Rattus norvegicus Zdhhc20 (Palmitoyltransferase)

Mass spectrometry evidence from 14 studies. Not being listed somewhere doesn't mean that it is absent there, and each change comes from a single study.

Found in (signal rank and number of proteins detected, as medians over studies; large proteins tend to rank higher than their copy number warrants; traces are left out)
* spinal cord	rank 3300 of 6700 (2 studies, 2900 to 3700)
* cerebellar white matter	rank 3100 of 4900 (1 study)
* trigeminal ganglion	rank 3100 of 4800 (1 study)
* NR8383 cells	rank 3600 of 6000 (1 study)
* glomerulus	rank 3700 of 6200 (1 study)
* primitive heart tube	rank 4100 of 7100 (1 study)
* neurointermediate lobe of pituitary	rank 4300 of 7400 (2 studies, 3600 to 5100)
* heart primordium	rank 4700 of 7200 (1 study)
* hippocampus	rank 5500 of 8500 (2 studies, 5100 to 5800)
* INS-1E cells	rank 6400 of 10000 (1 study)

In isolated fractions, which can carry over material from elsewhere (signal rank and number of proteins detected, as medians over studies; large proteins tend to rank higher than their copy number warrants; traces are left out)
* L6 myoblasts, membranes	rank 1500 of 6200 (1 study)

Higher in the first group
* angiotumoroid (tumor cells plus microvascular fragments) vs tumor cell spheroid — angiotumoroids of primary rat breast tumor cells co-cultured with adipose-derived microvascular fragments in low-attachment culture vs spheroids of primary rat breast tumor cells grown in low-attachment culture — 1.6x (n=4)

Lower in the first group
* 3 days of differentiation vs undifferentiated myoblasts — membrane-enriched fraction of rat L6 myoblast cell line differentiated into myotubes — 1.5x (n=3)
* 7-day myotubes vs undifferentiated myoblasts — membrane-enriched fraction of rat L6 myoblast cell line differentiated into myotubes — 2x (n=3)